Proteome changes in Drosophila melanogaster prepupae after fat-body knockdown of larval serum protein 2 [1-230 of 460]

Larval serum protein 2 (Lsp2) is a hexamerin storage protein. It is made by the larval fat body, secreted into the haemolymph and reabsorbed at metamorphosis as an amino acid reserve. Here Lsp2 was knocked down by RNAi using the fat-body driver r4-Gal4, and whole prepupae were compared with control animals of the wCS background without the knockdown.

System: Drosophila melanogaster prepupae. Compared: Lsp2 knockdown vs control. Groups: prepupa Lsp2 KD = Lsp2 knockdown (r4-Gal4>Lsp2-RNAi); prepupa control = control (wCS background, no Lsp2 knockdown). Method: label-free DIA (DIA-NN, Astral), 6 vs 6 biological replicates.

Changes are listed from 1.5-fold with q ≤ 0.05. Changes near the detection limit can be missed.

Of 6822 proteins compared, 263 were higher and 197 lower in “prepupa Lsp2 KD” than in “prepupa control”.

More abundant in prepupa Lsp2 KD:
- PGRP-SC2 Peptidoglycan-recognition protein SC2 — 28x, 6/6 agree, q=8e-08
- Dmel\CG14752 MIP13653p — 27x, 6/6 agree, q=4e-07
- lincRNA.110 Uncharacterized protein — 23x, 6/6 agree, q=1e-05
- Pepck1 Phosphoenolpyruvate carboxykinase [GTP] — 19x, 6/6 agree, q=7e-12
- AANATL3 Arylalkylamine N-acetyltransferase-like 3 — 12x, 4/4 agree, q=9e-05
- Hydr2 Abhydrolase domain-containing protein 2 — 11x, 4/4 agree, q=0.04
- Dmel\CG10814 LP01339p — 10x, 6/6 agree, q=5e-08
- Inx7 Innexin inx7 — 8.3x, 6/6 agree, q=8e-09
- Obp49a GH25962p — 7.8x, 6/6 agree, q=0.0007
- TotC Protein Turandot C — 7.4x, 6/6 agree, q=0.0002
- Tat Tyrosine aminotransferase — 6.4x, 6/6 agree, q=1e-06
- Cyp6a23 Probable cytochrome P450 6a23 — 6.1x, 6/6 agree, q=8e-08
- bdl Protein borderless — 6x, 6/6 agree, q=1e-05
- gas carboxylesterase — 5.7x, 6/6 agree, q=6e-08
- Hsp22 Heat shock protein 22 — 5.6x, 6/6 agree, q=4e-07
- Ugt37A3 UDP-glycosyltransferase family 37 member A3 — 5.5x, 6/6 agree, q=3e-08
- Dmel\CG3868 Uncharacterized protein — 5x, 6/6 agree, q=3e-07
- CG15675 GM01014p — 5x, 6/6 agree, q=2e-05
- Dmel\CG3625 IP17118p — 4.4x, 6/6 agree, q=0.0008
- Nepl4 Neprilysin-like 4 — 4.4x, 6/6 agree, q=3e-07
- Adk3 Adenosine kinase — 4.3x, 6/6 agree, q=2e-08
- Nhe3 Sodium/hydrogen exchanger — 4.2x, 4/4 agree, q=0.05
- Dmel\CG10208 RE64534p — 4.1x, 6/6 agree, q=0.003
- Dmel\CG10171 Transmembrane protein 19 — 4x, 6/6 agree, q=2e-08
- Iris GH26159p — 3.9x, 6/6 agree, q=2e-05
- VhaAC45RP VhaAC45-related protein, isoform A — 3.8x, 5/6 agree, q=0.009
- bnb Protein bangles and beads — 3.8x, 6/6 agree, q=9e-10
- Dmel\CG3984 Uncharacterized protein — 3.7x, 5/5 agree, q=0.0004
- WUN-like GH04282p — 3.6x, 6/6 agree, q=0.0004
- Dmel\CG10513 GH13495p — 3.6x, 6/6 agree, q=0.0003
- Dmel\CG12766 NADP-dependent oxidoreductase domain-containing protein — 3.5x, 6/6 agree, q=1e-06
- SPH208 Peptidase S1 domain-containing protein — 3.5x, 6/6 agree, q=1e-07
- sad Cytochrome P450 315a1, mitochondrial — 3.4x, 6/6 agree, q=4e-06
- Dmel\CG16952 Uncharacterized protein, isoform H — 3.2x, 6/6 agree, q=4e-07
- Dmel\CG1774 GH08048p — 3.2x, 6/6 agree, q=4e-07
- Dmel\CG8562 FI02848p — 3.2x, 6/6 agree, q=0.0002
- Dmel\CG12159 Uncharacterized protein, isoform A — 3.1x, 6/6 agree, q=3e-08
- Cyp4p1 Cytochrome P450 4p1 — 3.1x, 6/6 agree, q=0.0001
- Tsp42Eg Tetraspanin — 3.1x, 6/6 agree, q=0.005
- Arc2 Activity-regulated cytoskeleton associated protein 2 — 3x, 6/6 agree, q=3e-07
- Ugt37A2 UDP-glycosyltransferase family 37 member A2 — 3x, 6/6 agree, q=6e-08
- AttA/AttB Attacin-A — 3x, 6/6 agree, q=3e-05
- GH05741 Carboxylic ester hydrolase — 2.9x, 6/6 agree, q=0.0009
- Dmel\CG31373 Peptide deformylase — 2.9x, 6/6 agree, q=2e-06
- Vago Protein Vago — 2.8x, 6/6 agree, q=5e-07
- alpha-Est8 Carboxylic ester hydrolase — 2.8x, 6/6 agree, q=4e-05
- bw Protein brown — 2.8x, 6/6 agree, q=2e-05
- Nox NADPH oxidase, isoform C — 2.8x, 6/6 agree, q=1e-07
- Tbh Tyramine beta-hydroxylase — 2.8x, 2/2 agree, q=0.02
- moody Moody, isoform C — 2.7x, 6/6 agree, q=0.05
- GNBP1 Gram-negative bacteria-binding protein 1 — 2.7x, 6/6 agree, q=1e-07
- Cyp304a1 Probable cytochrome P450 304a1 — 2.7x, 6/6 agree, q=3e-05
- Alp7 Alkaline phosphatase — 2.7x, 6/6 agree, q=0.004
- grass Serine protease grass — 2.7x, 6/6 agree, q=7e-07
- AsnS Asparagine synthetase [glutamine-hydrolyzing] — 2.7x, 6/6 agree, q=4e-07
- Dmel\CG7460 Uncharacterized protein, isoform B — 2.7x, 6/6 agree, q=5e-09
- Muc68Ca Mucin 68Ca — 2.6x, 6/6 agree, q=0.005
- chm histone acetyltransferase — 2.6x, 6/6 agree, q=0.002
- Cpr49Ac Cuticular protein 49Ac, isoform C — 2.5x, 6/6 agree, q=2e-05
- Ugt301D1 UDP-glucuronosyltransferase — 2.5x, 6/6 agree, q=0.0003
- Ykt6 LD34211p — 2.5x, 6/6 agree, q=2e-09
- Tpc1 Mitochondrial thiamine pyrophosphate carrier — 2.5x, 6/6 agree, q=3e-06
- p38c Putative mitogen-activated protein kinase 14C — 2.4x, 6/6 agree, q=2e-07
- Dmel\CG17681 N-acetyltransferase domain-containing protein — 2.4x, 6/6 agree, q=0.002
- BaraA1/BaraA2 Baramicin A1 — 2.3x, 6/6 agree, q=0.006
- GstD6 Glutathione S-transferase D6 — 2.3x, 6/6 agree, q=4e-05
- Erasp GH21666p — 2.3x, 6/6 agree, q=7e-05
- CG7346 FI02074p — 2.3x, 6/6 agree, q=0.01
- nAChRbeta3 Nicotinic acetylcholine receptor beta 3 (Dbeta3) subunit — 2.3x, 6/6 agree, q=1e-06
- Cyp309a1 Probable cytochrome P450 309a1 — 2.3x, 6/6 agree, q=2e-05
- teq Tequila, isoform G — 2.3x, 5/5 agree, q=0.02
- Nplp2 Neuropeptide-like 2 — 2.3x, 6/6 agree, q=8e-09
- Dmel\CG43085 HDC10707 — 2.3x, 6/6 agree, q=0.0003
- Nepl18 Neprilysin-like 18 — 2.3x, 6/6 agree, q=3e-06
- BG:DS01759.2 Uncharacterized protein, isoform A — 2.3x, 6/6 agree, q=3e-06
- Gale UDP-glucose 4-epimerase — 2.3x, 6/6 agree, q=5e-08
- Dmel\CG17999 Luciferin 4-monooxygenase — 2.2x, 6/6 agree, q=0.004
- Whamy WHAMM and JMY related, isoform D — 2.2x, 6/6 agree, q=2e-06
- CG31915 Glycosyltransferase 25 family member — 2.2x, 6/6 agree, q=1e-07
- Alp8 Alkaline phosphatase — 2.2x, 6/6 agree, q=0.008
- Dmel\CG14120 DNA/RNA non-specific endonuclease domain-containing protein — 2.2x, 6/6 agree, q=0.0002
- Dmel\CG31313 GEO08217p1 — 2.1x, 6/6 agree, q=1e-06
- Cyp4ac3 Probable cytochrome P450 4ac3 — 2.1x, 6/6 agree, q=0.03
- Col4a1 Collagen alpha-1(IV) chain — 2.1x, 6/6 agree, q=3e-06
- Ork1 Open rectifier potassium channel protein 1 — 2.1x, 6/6 agree, q=0.0009
- BomBc2 Bomanin bicipital 2, isoform A — 2.1x, 6/6 agree, q=0.02
- AttC Attacin-C — 2.1x, 6/6 agree, q=0.03
- daw Dawdle, isoform A — 2.1x, 6/6 agree, q=0.003
- Dmel\CG6484 GH21490p — 2x, 6/6 agree, q=0.001
- Fer2LCH Ferritin light chain — 2x, 6/6 agree, q=5e-06
- Nepl10 Neprilysin-like 10 — 2x, 6/6 agree, q=1e-05
- Ate1 Arginyl-tRNA--protein transferase 1 — 2x, 6/6 agree, q=2e-06
- Dmel\CG10337 ascorbate ferrireductase (transmembrane) — 2x, 6/6 agree, q=0.0004
- Uro Uricase — 2x, 6/6 agree, q=6e-07
- Ak1 Adenylate kinase 1 — 2x, 6/6 agree, q=2e-05
- Nep4 Neprilysin-4 — 2x, 5/6 agree, q=0.04
- BcDNA:GH02439 Uncharacterized protein, isoform H — 2x, 6/6 agree, q=2e-05
- AcCoAS Acetyl-coenzyme A synthetase — 2x, 6/6 agree, q=1e-07
- Samuel SAM-motif ubiquitously expressed punctatedly localized protein, isoform D — 2x, 6/6 agree, q=0.02
- Dmel\CG9616 Serine protease gd N-terminal domain-containing protein — 2x, 6/6 agree, q=0.0003
- ref(2)P Protein ref(2)P — 2x, 6/6 agree, q=5e-07
- Dmel\CG16898 FI06026p — 2x, 6/6 agree, q=0.0001
- CT27394 GEO08256p1 — 2x, 6/6 agree, q=2e-05
- Sxl Protein sex-lethal — 2x, 6/6 agree, q=0.004
- Dmel\CG5080 LD34147p — 1.9x, 6/6 agree, q=1e-06
- Fer1HCH Ferritin heavy chain — 1.9x, 6/6 agree, q=9e-05
- Tsp2A Tetraspanin-2A — 1.9x, 6/6 agree, q=0.01
- CT7080 RH29237p — 1.9x, 6/6 agree, q=0.002
- Lamp1 Lysosome-associated membrane glycoprotein 5 — 1.9x, 6/6 agree, q=0.03
- GLS glutaminase — 1.9x, 6/6 agree, q=3e-07

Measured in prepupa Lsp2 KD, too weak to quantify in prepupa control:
- CG9645 Peptidase S1 domain-containing protein — 6/6 replicates
- Ser7 GH14088p — 6/6 replicates
- Dmel\CG14715 peptidylprolyl isomerase — 6/6 replicates
- Dmel\CG14515 Reelin domain-containing protein — 6/6 replicates
- CT15971 Uncharacterized protein, isoform D — 6/6 replicates
- 7B2 Neuroendocrine protein 7B2 — 6/6 replicates
- Dmel\CG6602 Uncharacterized protein — 5/6 replicates
- Dmel\CG43402 MIP12608p — 6/6 replicates
- TwdlT LP07342p — 6/6 replicates
- Dmel\CG13840 Uncharacterized protein — 6/6 replicates
- anon-f MIP10102p — 5/6 replicates

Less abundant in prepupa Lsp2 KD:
- Lsp2 Larval serum protein 2 — 250x, 6/6 agree, q=9e-07
- blanks Blanks — 17x, 3/3 agree, q=0.006
- Lsp1alpha Larval serum protein 1 alpha chain — 11x, 6/6 agree, q=9e-10
- Lsp1beta Larval serum protein 1 beta chain — 9.8x, 6/6 agree, q=3e-10
- ATPsynbetaL ATP synthase subunit beta — 8.1x, 2/2 agree, q=0.03
- Dmel\CG34215 GEO11311p1 — 6.2x, 6/6 agree, q=0.0008
- Dmel\CG7768 Peptidyl-prolyl cis-trans isomerase — 4.9x, 3/3 agree, q=0.01
- exu Maternal protein exuperantia — 4.6x, 6/6 agree, q=0.0003
- BcDNA:GH11984 Uncharacterized protein, isoform D — 3.8x, 6/6 agree, q=4e-05
- CG11740 RE08932p — 3.7x, 4/4 agree, q=0.002
- Gnmt Glycine N-methyltransferase — 3.5x, 6/6 agree, q=4e-07
- Dmel\CG7227 GH07959p — 3.1x, 6/6 agree, q=3e-05
- Ant2 ADP/ATP translocase — 3.1x, 2/2 agree, q=0.03
- meep Meep — 3x, 6/6 agree, q=4e-07
- CtsL3 cathepsin L — 3x, 6/6 agree, q=8e-06
- Dmel\CG8097 RE16047p — 2.7x, 6/6 agree, q=0.0009
- Amy-p/Amy-d Alpha-amylase A — 2.6x, 6/6 agree, q=7e-06
- aub Protein aubergine — 2.6x, 3/3 agree, q=0.03
- p8 RH17958p — 2.5x, 6/6 agree, q=0.0001
- Fbp1 Fat-body protein 1 — 2.5x, 6/6 agree, q=5e-07
- Dmel\CG43060 Uncharacterized protein, isoform A — 2.5x, 6/6 agree, q=4e-05
- Dmel\CG13321 RE03883p — 2.5x, 6/6 agree, q=5e-06
- Dmel\CG15369 GEO12084p1 — 2.4x, 6/6 agree, q=5e-06
- MsrA Peptide methionine sulfoxide reductase — 2.4x, 6/6 agree, q=4e-06
- Dmel\CG9812 Uncharacterized protein, isoform D — 2.4x, 6/6 agree, q=4e-05
- RpS5b Small ribosomal subunit protein uS7B — 2.3x, 5/5 agree, q=0.004
- CG3568 ADP-ribosylarginine hydrolase CG3568 — 2.3x, 6/6 agree, q=0.01
- c-SPH94 Peptidase S1 domain-containing protein — 2.3x, 6/6 agree, q=0.0001
- Dmel\CG11151 GEO07753p1 — 2.2x, 6/6 agree, q=3e-07
- Rpt3R 26S proteasome regulatory subunit 6B — 2.2x, 3/3 agree, q=0.02
- yellow-h Dopaminechrome tautomerase — 2.2x, 6/6 agree, q=0.002
- Dmel\CG14565 RE58962p — 2.2x, 6/6 agree, q=0.007
- Srx Sulfiredoxin — 2.2x, 6/6 agree, q=3e-05
- Dmel\CG6870 GEO08203p1 — 2.2x, 6/6 agree, q=0.0001
- lincRNA.S5087 Uncharacterized protein, isoform A — 2.1x, 6/6 agree, q=8e-08
- BcDNA:GH05731 GH05731p — 2.1x, 2/2 agree, q=0.03
- Dmel\CG9123 FI12409p — 2.1x, 5/5 agree, q=0.01
- Cyp4e1 Probable cytochrome P450 4e1 — 2.1x, 2/2 agree, q=0.04
- Rb97D Ribonuclear protein at 97D, isoform D — 2.1x, 6/6 agree, q=0.001
- Dmel\CG42798 Uncharacterized protein, isoform A — 2.1x, 6/6 agree, q=4e-05
- Dmel\CG8665 10-formyltetrahydrofolate dehydrogenase — 2.1x, 6/6 agree, q=2e-06
- nonA-l Protein no-on-transient A — 2.1x, 6/6 agree, q=0.004
- Polr2I DNA-directed RNA polymerase II subunit RPB9 — 2x, 6/6 agree, q=0.01
- Dmel\CG10031 BPTI/Kunitz inhibitor domain-containing protein — 2x, 5/6 agree, q=0.01
- sm Smooth, isoform U — 2x, 6/6 agree, q=0.0009
- GstO1 Glutathione S transferase O1 — 2x, 6/6 agree, q=0.03
- Dmel\CG42329 Nose resistant-to-fluoxetine protein N-terminal domain-containing protein — 2x, 5/5 agree, q=0.05
- Dmel\CG12715 Glycosyltransferase family 92 protein — 2x, 6/6 agree, q=8e-06
- heph Hephaestus, isoform W — 2x, 6/6 agree, q=0.0002
- Dmel\CG31075 Uncharacterized protein, isoform A — 2x, 6/6 agree, q=2e-06
- mRpL33 Large ribosomal subunit protein bL33m — 2x, 6/6 agree, q=0.005
- Dmel\CG8586 Phenoloxidase-activating factor 2 — 2x, 6/6 agree, q=2e-07
- Dmel\CG14787 EG:BACN32G11.4 protein — 2x, 6/6 agree, q=0.004
- Dmel\CG13040 MIP30038p — 2x, 6/6 agree, q=0.006
- JhI-21 Amino acid transporter protein JHI-21 — 2x, 6/6 agree, q=0.001
- Naa20A N-alpha-acetyltransferase 20 — 2x, 4/4 agree, q=0.04
- Tre1 Protein trapped in endoderm-1 — 1.9x, 2/2 agree, q=0.02
- Srg1 GEO12018p1 — 1.9x, 6/6 agree, q=8e-05
- Npc2b GEO07678p1 — 1.9x, 6/6 agree, q=0.004
- COX5B Cytochrome c oxidase subunit 5B, isoform A — 1.9x, 6/6 agree, q=0.0009
- Gba1a Glucosylceramidase — 1.9x, 6/6 agree, q=7e-05
- Dmel\CG18563 LP21446p — 1.9x, 6/6 agree, q=5e-06
- Glug Uncharacterized protein, isoform A — 1.9x, 6/6 agree, q=5e-06
- Dmel\CG18179 RE53819p — 1.9x, 6/6 agree, q=0.001
- Dmel\CG34305 GEO11102p1 — 1.9x, 6/6 agree, q=0.01
- ND-13A NADH dehydrogenase [ubiquinone] iron-sulfur protein 6, mitochondrial — 1.9x, 6/6 agree, q=2e-05
- Dmel\CG8927 Uncharacterized protein, isoform C — 1.9x, 6/6 agree, q=0.002
- NimC2 Nimrod C2, isoform B — 1.9x, 5/6 agree, q=0.01
- Obp99a General odorant-binding protein 99a — 1.9x, 6/6 agree, q=3e-06
- Flo1 Flotillin-1 — 1.9x, 6/6 agree, q=2e-05
- CG15051 RE70879p — 1.9x, 6/6 agree, q=0.006
- Dmel\CG7298 Chitin-binding type-2 domain-containing protein — 1.9x, 6/6 agree, q=0.003
- Antdh Antdh — 1.9x, 6/6 agree, q=0.001
- His4 Histone H4 — 1.8x, 6/6 agree, q=0.0006
- Tom5 RH17559p — 1.8x, 6/6 agree, q=0.005
- bsd non-specific serine/threonine protein kinase — 1.8x, 3/3 agree, q=0.03
- RpL37A Large ribosomal subunit protein eL43 — 1.8x, 6/6 agree, q=0.04
- ssp7 GEO09608p1 — 1.8x, 5/6 agree, q=0.04
- yellow-f L-dopachrome tautomerase yellow-f — 1.8x, 6/6 agree, q=1e-05
- Dmel\CG13160 FXNA-like protease — 1.8x, 4/4 agree, q=0.002
- Mal-A6 alpha-glucosidase — 1.8x, 6/6 agree, q=7e-05
- RpS30 Ribosomal protein S30, isoform A — 1.8x, 6/6 agree, q=0.003
- BcDNA:RE63063 GEO12576p1 — 1.8x, 6/6 agree, q=0.008
- PGRP-SD Peptidoglycan-recognition protein SD — 1.8x, 6/6 agree, q=0.0002
- Dmel\CG7778 GH17475p — 1.8x, 6/6 agree, q=0.002
- CT22687 Uncharacterized protein, isoform F — 1.8x, 6/6 agree, q=0.0002
- MED19 Mediator of RNA polymerase II transcription subunit 19 — 1.8x, 6/6 agree, q=0.02
- Dmel\CG15754 Uncharacterized protein — 1.8x, 6/6 agree, q=0.009
- Dmel\CG5506 LP12049p — 1.8x, 6/6 agree, q=0.001
- BG:DS00941.15 Uncharacterized protein — 1.8x, 6/6 agree, q=0.005
- Dmel\CG34206 Uncharacterized protein — 1.8x, 6/6 agree, q=0.01
- atilla Atilla, isoform B — 1.8x, 6/6 agree, q=0.002
- PGRP-SB1 Peptidoglycan-recognition protein SB1 — 1.8x, 6/6 agree, q=0.001
- Ktl GH08630p — 1.7x, 6/6 agree, q=0.02
- Dmel\CG3355 Uncharacterized protein, isoform A — 1.7x, 6/6 agree, q=0.006
- ND-B15 NADH dehydrogenase [ubiquinone] 1 beta subcomplex subunit 4 — 1.7x, 6/6 agree, q=2e-05
- Dmel\CG6738 N-acyl-aliphatic-L-amino acid amidohydrolase — 1.7x, 5/5 agree, q=0.03
- Prx6c Peroxiredoxin 2540-2 — 1.7x, 6/6 agree, q=0.005
- ND-B18 NADH dehydrogenase [ubiquinone] 1 beta subcomplex subunit 7 — 1.7x, 6/6 agree, q=0.002
- Dmel\CG4151 LP05252p — 1.7x, 5/6 agree, q=0.03
- CG4502 Ubiquitin-conjugating enzyme E2Q-like protein CG4502 — 1.7x, 4/4 agree, q=0.05
- PeriA LD20793p — 1.7x, 6/6 agree, q=0.0004
- NLaz Neural lazarillo, isoform B — 1.7x, 5/5 agree, q=0.03
- Lsp1gamma Larval serum protein 1 gamma chain — 1.7x, 6/6 agree, q=3e-06
- ND-ASHI NADH dehydrogenase [ubiquinone] 1 beta subcomplex subunit 8, mitochondrial — 1.7x, 6/6 agree, q=6e-05
- Mal-A5 alpha-glucosidase — 1.7x, 6/6 agree, q=2e-06
- Lsd-2 Lipid storage droplet-2, isoform E — 1.7x, 6/6 agree, q=5e-06
- Dmel\CG15432 GEO11163p1 — 1.7x, 5/5 agree, q=0.002
- RpL10Ab Large ribosomal subunit protein uL1 — 1.7x, 6/6 agree, q=0.01

Besides Lsp2 itself, the Lsp1 alpha and beta chains and fat-body protein 1 are lower. Phosphoenolpyruvate carboxykinase, tyrosine aminotransferase, Turandot C, Hsp22 and PGRP-SC2 are higher, pointing to increased amino acid catabolism and stress signalling. Several testis-enriched proteins (ATP synthase beta-like, blanks, exuperantia) are lower, which may reflect a difference in the share of males if the pools were not sexed.